CAH2, Carbonic anhydrase 2, Chlamydomonas reinhardtii [P24258]

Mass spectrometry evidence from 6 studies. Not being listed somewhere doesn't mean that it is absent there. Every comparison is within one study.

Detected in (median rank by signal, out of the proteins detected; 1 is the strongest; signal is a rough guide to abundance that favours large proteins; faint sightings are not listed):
  cultured cells	#1700 of 3200 (4 studies, 47 to 3200)

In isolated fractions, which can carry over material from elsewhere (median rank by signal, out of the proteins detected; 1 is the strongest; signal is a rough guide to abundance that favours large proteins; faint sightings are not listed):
  culture medium	#22 of 450 (1 study)
  cultured cells, culture medium	#210 of 690 (1 study)

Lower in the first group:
  Chlamydomonas reinhardtii cells grown photoautotrophically in TP medium (strains CC-124, CC-125 and CC-4375 IFT46::YFP); high light for 24 h vs normal light: quantified only in normal light (n=12)